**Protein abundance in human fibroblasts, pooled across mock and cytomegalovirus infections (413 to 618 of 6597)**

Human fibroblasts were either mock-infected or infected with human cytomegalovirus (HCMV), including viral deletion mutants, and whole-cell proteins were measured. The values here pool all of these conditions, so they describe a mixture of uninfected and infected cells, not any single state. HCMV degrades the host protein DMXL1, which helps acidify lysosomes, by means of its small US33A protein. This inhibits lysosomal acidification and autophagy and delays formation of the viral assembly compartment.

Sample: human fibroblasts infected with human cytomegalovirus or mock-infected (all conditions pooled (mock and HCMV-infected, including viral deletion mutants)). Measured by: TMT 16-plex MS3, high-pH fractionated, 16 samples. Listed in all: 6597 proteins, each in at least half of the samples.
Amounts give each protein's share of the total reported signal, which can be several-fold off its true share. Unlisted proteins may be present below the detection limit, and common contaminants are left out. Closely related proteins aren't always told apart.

| Gene | Protein name | Organism | Abundance (%) |
| --- | --- | --- | --- |
| MYBBP1A | Myb-binding protein 1A | Homo sapiens | 0.052 |
| CAPN2 | Calpain-2 catalytic subunit | Homo sapiens | 0.052 |
| DNAJB1 | DnaJ homolog subfamily B member 1 | Homo sapiens | 0.052 |
| ESD | S-formylglutathione hydrolase | Homo sapiens | 0.051 |
| STAT1 | Signal transducer and activator of transcription 1-alpha/beta | Homo sapiens | 0.051 |
| OLA1 | Obg-like ATPase 1 | Homo sapiens | 0.051 |
| OGDH | 2-oxoglutarate dehydrogenase complex component E1 | Homo sapiens | 0.051 |
| RAD50 | DNA repair protein RAD50 | Homo sapiens | 0.051 |
| FARSB | Phenylalanine--tRNA ligase beta subunit | Homo sapiens | 0.051 |
| EIF4B | Eukaryotic translation initiation factor 4B | Homo sapiens | 0.051 |
| SRP72 | Signal recognition particle subunit SRP72 | Homo sapiens | 0.051 |
| TNPO1 | Transportin-1 | Homo sapiens | 0.051 |
| RPL12 | Large ribosomal subunit protein uL11 | Homo sapiens | 0.051 |
| RUVBL2 | RuvB-like 2 | Homo sapiens | 0.051 |
| SMC1A | Structural maintenance of chromosomes protein 1A | Homo sapiens | 0.051 |
| ECPAS | Proteasome adapter and scaffold protein ECM29 | Homo sapiens | 0.051 |
| UL123 | Immediate early protein IE1 | Human cytomegalovirus | 0.05 |
| FKBP10 | Peptidyl-prolyl cis-trans isomerase FKBP10 | Homo sapiens | 0.05 |
| PCBP1 | Poly(rC)-binding protein 1 | Homo sapiens | 0.05 |
| LTA4H | Leukotriene A-4 hydrolase | Homo sapiens | 0.05 |
| CLIP1 | CAP-Gly domain-containing linker protein 1 | Homo sapiens | 0.05 |
| DARS1 | Aspartate--tRNA ligase, cytoplasmic | Homo sapiens | 0.05 |
| SMC3 | Structural maintenance of chromosomes protein 3 | Homo sapiens | 0.049 |
| FERMT2 | Fermitin family homolog 2 | Homo sapiens | 0.049 |
| UBA6 | Ubiquitin-like modifier-activating enzyme 6 | Homo sapiens | 0.049 |
| LMNB1 | Lamin-B1 | Homo sapiens | 0.049 |
| TPM4 | Tropomyosin alpha-4 chain | Homo sapiens | 0.049 |
| QARS1 | Glutamine--tRNA ligase | Homo sapiens | 0.049 |
| PSMD3 | 26S proteasome non-ATPase regulatory subunit 3 | Homo sapiens | 0.049 |
| PGM1 | Phosphoglucomutase-1 | Homo sapiens | 0.049 |
| RPS4X | Small ribosomal subunit protein eS4, X isoform | Homo sapiens | 0.049 |
| PSMA5 | Proteasome subunit alpha type-5 | Homo sapiens | 0.048 |
| FKBP5 | Peptidyl-prolyl cis-trans isomerase FKBP5 | Homo sapiens | 0.048 |
| YWHAG | 14-3-3 protein gamma | Homo sapiens | 0.048 |
| MYL12B | Myosin regulatory light chain 12B | Homo sapiens | 0.048 |
| MIA3 | Transport and Golgi organization protein 1 homolog | Homo sapiens | 0.048 |
| DNM1L | Dynamin-1-like protein | Homo sapiens | 0.048 |
| PPA1 | Inorganic pyrophosphatase | Homo sapiens | 0.048 |
| SRRT | Serrate RNA effector molecule homolog | Homo sapiens | 0.048 |
| PSMA7 | Proteasome subunit alpha type-7 | Homo sapiens | 0.048 |
| UL98 | Alkaline nuclease | Human cytomegalovirus | 0.048 |
| VAT1 | Synaptic vesicle membrane protein VAT-1 homolog | Homo sapiens | 0.048 |
| ACSL3 | Fatty acid CoA ligase Acsl3 | Homo sapiens | 0.048 |
| TNKS1BP1 | 182 kDa tankyrase-1-binding protein | Homo sapiens | 0.047 |
| CS | Citrate synthase, mitochondrial | Homo sapiens | 0.047 |
| AP3D1 | AP-3 complex subunit delta-1 | Homo sapiens | 0.047 |
| NUP93 | Nuclear pore complex protein Nup93 | Homo sapiens | 0.047 |
| PRPF6 | Pre-mRNA-processing factor 6 | Homo sapiens | 0.047 |
| AP2A1 | AP-2 complex subunit alpha-1 | Homo sapiens | 0.047 |
| PCBP2 | Poly(rC)-binding protein 2 | Homo sapiens | 0.047 |
| SRP68 | Signal recognition particle subunit SRP68 | Homo sapiens | 0.047 |
| ACIN1 | Apoptotic chromatin condensation inducer in the nucleus | Homo sapiens | 0.047 |
| SF3B2 | Splicing factor 3B subunit 2 | Homo sapiens | 0.047 |
| PEBP1 | Phosphatidylethanolamine-binding protein 1 | Homo sapiens | 0.047 |
| CHD4 | Chromodomain-helicase-DNA-binding protein 4 | Homo sapiens | 0.047 |
| CAPN1 | Calpain-1 catalytic subunit | Homo sapiens | 0.047 |
| POR | NADPH--cytochrome P450 reductase | Homo sapiens | 0.047 |
| ABCE1 | ATP-binding cassette sub-family E member 1 | Homo sapiens | 0.047 |
| CTTN | Src substrate cortactin | Homo sapiens | 0.047 |
| DDX46 | Probable ATP-dependent RNA helicase DDX46 | Homo sapiens | 0.046 |
| DCTN2 | Dynactin subunit 2 | Homo sapiens | 0.046 |
| RPN2 | Dolichyl-diphosphooligosaccharide--protein glycosyltransferase subunit 2 | Homo sapiens | 0.046 |
| RAB1A | Ras-related protein Rab-1A | Homo sapiens | 0.046 |
| H3C1 | Histone H3.1 | Homo sapiens | 0.046 |
| UL69 | mRNA export factor ICP27 homolog | Human cytomegalovirus | 0.046 |
| SCP2 | Sterol carrier protein 2 | Homo sapiens | 0.046 |
| MAPRE1 | Microtubule-associated protein RP/EB family member 1 | Homo sapiens | 0.046 |
| GLRX3 | Glutaredoxin-3 | Homo sapiens | 0.046 |
| SPAG9 | C-Jun-amino-terminal kinase-interacting protein 4 | Homo sapiens | 0.046 |
| TOMM70 | Mitochondrial import receptor subunit TOM70 | Homo sapiens | 0.046 |
| ILF2 | Interleukin enhancer-binding factor 2 | Homo sapiens | 0.046 |
| EPB41L2 | Band 4.1-like protein 2 | Homo sapiens | 0.046 |
| EIF2S3 | Eukaryotic translation initiation factor 2 subunit 3 | Homo sapiens | 0.046 |
| AHNAK2 | Protein AHNAK2 | Homo sapiens | 0.045 |
| PDLIM1 | PDZ and LIM domain protein 1 | Homo sapiens | 0.045 |
| AP1G1 | AP-1 complex subunit gamma-1 | Homo sapiens | 0.045 |
| PREP | Prolyl endopeptidase | Homo sapiens | 0.045 |
| EIF4A3 | Eukaryotic initiation factor 4A-III | Homo sapiens | 0.045 |
| AKR1B1 | Aldo-keto reductase family 1 member B1 | Homo sapiens | 0.045 |
| PSAT1 | Phosphoserine aminotransferase | Homo sapiens | 0.045 |
| VARS1 | Valine--tRNA ligase | Homo sapiens | 0.045 |
| COL6A2 | Collagen alpha-2(VI) chain | Homo sapiens | 0.045 |
| BCAP31 | B-cell receptor-associated protein 31 | Homo sapiens | 0.045 |
| TXNRD1 | Thioredoxin reductase 1, cytoplasmic | Homo sapiens | 0.045 |
| MCM4 | DNA replication licensing factor MCM4 | Homo sapiens | 0.044 |
| DHX15 | ATP-dependent RNA helicase DHX15 | Homo sapiens | 0.044 |
| MCM2 | DNA replication licensing factor MCM2 | Homo sapiens | 0.044 |
| CUL4B | Cullin-4B | Homo sapiens | 0.044 |
| ACOT7 | Cytosolic acyl coenzyme A thioester hydrolase | Homo sapiens | 0.044 |
| EIF2S1 | Eukaryotic translation initiation factor 2 subunit 1 | Homo sapiens | 0.044 |
| ALDH1L2 | Mitochondrial 10-formyltetrahydrofolate dehydrogenase | Homo sapiens | 0.044 |
| RPLP2 | Large ribosomal subunit protein P2 | Homo sapiens | 0.044 |
| IDE | Insulin-degrading enzyme | Homo sapiens | 0.044 |
| RSL1D1 | Ribosomal L1 domain-containing protein 1 | Homo sapiens | 0.044 |
| VPS35 | Vacuolar protein sorting-associated protein 35 | Homo sapiens | 0.044 |
| CCAR2 | Cell cycle and apoptosis regulator protein 2 | Homo sapiens | 0.044 |
| SMARCC2 | SWI/SNF complex subunit SMARCC2 | Homo sapiens | 0.044 |
| EIF5A | Eukaryotic translation initiation factor 5A-1 | Homo sapiens | 0.044 |
| PSMD13 | 26S proteasome non-ATPase regulatory subunit 13 | Homo sapiens | 0.044 |
| MCM5 | DNA replication licensing factor MCM5 | Homo sapiens | 0.044 |
| EIF3M | Eukaryotic translation initiation factor 3 subunit M | Homo sapiens | 0.043 |
| AP3B1 | AP-3 complex subunit beta-1 | Homo sapiens | 0.043 |
| PSME1 | Proteasome activator complex subunit 1 | Homo sapiens | 0.043 |
| ERP44 | Endoplasmic reticulum resident protein 44 | Homo sapiens | 0.043 |
| MYH11 | Myosin-11 | Homo sapiens | 0.043 |
| PPP1R12A | Protein phosphatase 1 regulatory subunit 12A | Homo sapiens | 0.043 |
| USP9X | Ubiquitin carboxyl-terminal hydrolase 9X | Homo sapiens | 0.043 |
| MYH14 | Myosin-14 | Homo sapiens | 0.043 |
| PHB2 | Prohibitin-2 | Homo sapiens | 0.043 |
| UL25 | Phosphoprotein 85 | Human cytomegalovirus | 0.043 |
| PCNA | Proliferating cell nuclear antigen | Homo sapiens | 0.043 |
| UBA2 | SUMO-activating enzyme subunit 2 | Homo sapiens | 0.043 |
| EIF3I | Eukaryotic translation initiation factor 3 subunit I | Homo sapiens | 0.043 |
| WASHC2A | WASH complex subunit 2A | Homo sapiens | 0.043 |
| IPO7 | Importin-7 | Homo sapiens | 0.043 |
| RPL15 | Large ribosomal subunit protein eL15 | Homo sapiens | 0.043 |
| PRPF19 | Pre-mRNA-processing factor 19 | Homo sapiens | 0.042 |
| RPS13 | Small ribosomal subunit protein uS15 | Homo sapiens | 0.042 |
| GOT1 | Aspartate aminotransferase, cytoplasmic | Homo sapiens | 0.042 |
| RECQL | ATP-dependent DNA helicase Q1 | Homo sapiens | 0.042 |
| MTREX | Exosome RNA helicase MTR4 | Homo sapiens | 0.042 |
| MCM3 | DNA replication licensing factor MCM3 | Homo sapiens | 0.042 |
| KARS1 | Lysine--tRNA ligase | Homo sapiens | 0.042 |
| MTA2 | Metastasis-associated protein MTA2 | Homo sapiens | 0.042 |
| IGF2BP3 | Insulin-like growth factor 2 mRNA-binding protein 3 | Homo sapiens | 0.042 |
| SF3A1 | Splicing factor 3A subunit 1 | Homo sapiens | 0.042 |
| ESYT1 | Extended synaptotagmin-1 | Homo sapiens | 0.042 |
| MYO6 | Unconventional myosin-VI | Homo sapiens | 0.042 |
| NIBAN2 | Protein Niban 2 | Homo sapiens | 0.042 |
| STRAP | Serine-threonine kinase receptor-associated protein | Homo sapiens | 0.042 |
| ACAT1 | Acetyl-CoA acetyltransferase, mitochondrial | Homo sapiens | 0.042 |
| UBE2N | Ubiquitin-conjugating enzyme E2 N | Homo sapiens | 0.042 |
| HNRNPH1 | Heterogeneous nuclear ribonucleoprotein H | Homo sapiens | 0.042 |
| BZW1 | eIF5-mimic protein 2 | Homo sapiens | 0.041 |
| TRIP11 | Thyroid receptor-interacting protein 11 | Homo sapiens | 0.041 |
| HDGF | Hepatoma-derived growth factor | Homo sapiens | 0.041 |
| RPS4Y1 | Small ribosomal subunit protein eS4, Y isoform 1 | Homo sapiens | 0.041 |
| MME | Neprilysin | Homo sapiens | 0.041 |
| ATP1A1 | Sodium/potassium-transporting ATPase subunit alpha-1 | Homo sapiens | 0.041 |
| TLN2 | Talin-2 | Homo sapiens | 0.041 |
| LRP1 | Prolow-density lipoprotein receptor-related protein 1 | Homo sapiens | 0.041 |
| LARP1 | La-related protein 1 | Homo sapiens | 0.041 |
| RPS5 | Small ribosomal subunit protein uS7 | Homo sapiens | 0.041 |
| LMO7 | LIM domain only protein 7 | Homo sapiens | 0.041 |
| PGK2 | Phosphoglycerate kinase 2 | Homo sapiens | 0.041 |
| SMC2 | Structural maintenance of chromosomes protein 2 | Homo sapiens | 0.041 |
| PLOD1 | Procollagen-lysine,2-oxoglutarate 5-dioxygenase 1 | Homo sapiens | 0.041 |
| PCBP3 | Poly(rC)-binding protein 3 | Homo sapiens | 0.04 |
| GLOD4 | Glyoxalase domain-containing protein 4 | Homo sapiens | 0.04 |
| BAG3 | BAG family molecular chaperone regulator 3 | Homo sapiens | 0.04 |
| CAPZB | F-actin-capping protein subunit beta | Homo sapiens | 0.04 |
| RPL30 | Large ribosomal subunit protein eL30 | Homo sapiens | 0.04 |
| NOP56 | Nucleolar protein 56 | Homo sapiens | 0.04 |
| SUPT5H | Transcription elongation factor SPT5 | Homo sapiens | 0.04 |
| DNAJC7 | DnaJ homolog subfamily C member 7 | Homo sapiens | 0.04 |
| LRRFIP1 | Leucine-rich repeat flightless-interacting protein 1 | Homo sapiens | 0.04 |
| SOD1 | Superoxide dismutase [Cu-Zn] | Homo sapiens | 0.04 |
| UL84 | Protein UL84 | Human cytomegalovirus | 0.04 |
| AP2M1 | AP-2 complex subunit mu | Homo sapiens | 0.04 |
| UL112/UL113 | Early phosphoprotein p84 | Human cytomegalovirus | 0.04 |
| TCOF1 | Treacle protein | Homo sapiens | 0.04 |
| VAPA | Vesicle-associated membrane protein-associated protein A | Homo sapiens | 0.04 |
| SLK | STE20-like serine/threonine-protein kinase | Homo sapiens | 0.04 |
| G3BP1 | Ras GTPase-activating protein-binding protein 1 | Homo sapiens | 0.04 |
| RPL18 | Large ribosomal subunit protein eL18 | Homo sapiens | 0.04 |
| EIF3E | Eukaryotic translation initiation factor 3 subunit E | Homo sapiens | 0.04 |
| ACTR2 | Actin-related protein 2 | Homo sapiens | 0.039 |
| CNOT1 | CCR4-NOT transcription complex subunit 1 | Homo sapiens | 0.039 |
| DPP3 | Dipeptidyl peptidase 3 | Homo sapiens | 0.039 |
| UBE2O | (E3-independent) E2 ubiquitin-conjugating enzyme | Homo sapiens | 0.039 |
| RPL28 | Large ribosomal subunit protein eL28 | Homo sapiens | 0.039 |
| RNH1 | Ribonuclease inhibitor | Homo sapiens | 0.039 |
| NSUN2 | RNA cytosine C(5)-methyltransferase NSUN2 | Homo sapiens | 0.039 |
| PSMD4 | 26S proteasome non-ATPase regulatory subunit 4 | Homo sapiens | 0.039 |
| KLC1 | Kinesin light chain 1 | Homo sapiens | 0.039 |
| STAU1 | Double-stranded RNA-binding protein Staufen homolog 1 | Homo sapiens | 0.039 |
| PRMT1 | Protein arginine N-methyltransferase 1 | Homo sapiens | 0.039 |
| PSMA3 | Proteasome subunit alpha type-3 | Homo sapiens | 0.039 |
| PCK2 | Phosphoenolpyruvate carboxykinase [GTP], mitochondrial | Homo sapiens | 0.039 |
| CHORDC1 | Cysteine and histidine-rich domain-containing protein 1 | Homo sapiens | 0.039 |
| EIF2A | Eukaryotic translation initiation factor 2A | Homo sapiens | 0.039 |
| SAE1 | SUMO-activating enzyme subunit 1 | Homo sapiens | 0.039 |
| PGM3 | Phosphoacetylglucosamine mutase | Homo sapiens | 0.039 |
| HSPA6 | Heat shock 70 kDa protein 6 | Homo sapiens | 0.039 |
| ITGAV | Integrin alpha-V | Homo sapiens | 0.039 |
| TRIM25 | E3 ubiquitin/ISG15 ligase TRIM25 | Homo sapiens | 0.039 |
| SET | Protein SET | Homo sapiens | 0.039 |
| NUP153 | Nuclear pore complex protein Nup153 | Homo sapiens | 0.039 |
| ALDH18A1 | Delta-1-pyrroline-5-carboxylate synthase | Homo sapiens | 0.039 |
| DNAJA1 | DnaJ homolog subfamily A member 1 | Homo sapiens | 0.038 |
| ATXN2L | Ataxin-2-like protein | Homo sapiens | 0.038 |
| NNT | NAD(P) transhydrogenase, mitochondrial | Homo sapiens | 0.038 |
| RANGAP1 | Ran GTPase-activating protein 1 | Homo sapiens | 0.038 |
| S100A11 | Protein S100-A11 | Homo sapiens | 0.038 |
| SEC23IP | SEC23-interacting protein | Homo sapiens | 0.038 |
| CAV1 | Caveolin-1 | Homo sapiens | 0.038 |
| ARPC2 | Actin-related protein 2/3 complex subunit 2 | Homo sapiens | 0.038 |
| PYGL | Glycogen phosphorylase, liver form | Homo sapiens | 0.038 |
| MCM6 | DNA replication licensing factor MCM6 | Homo sapiens | 0.038 |
| TXNL1 | Thioredoxin-like protein 1 | Homo sapiens | 0.038 |
| ACADVL | Very long-chain specific acyl-CoA dehydrogenase, mitochondrial | Homo sapiens | 0.038 |
| GEMIN5 | Gem-associated protein 5 | Homo sapiens | 0.038 |
| RTRAF | RNA transcription, translation and transport factor protein | Homo sapiens | 0.038 |
| RPL34 | Large ribosomal subunit protein eL34 | Homo sapiens | 0.038 |
| DDX24 | ATP-dependent RNA helicase DDX24 | Homo sapiens | 0.038 |
| RPL19 | Large ribosomal subunit protein eL19 | Homo sapiens | 0.038 |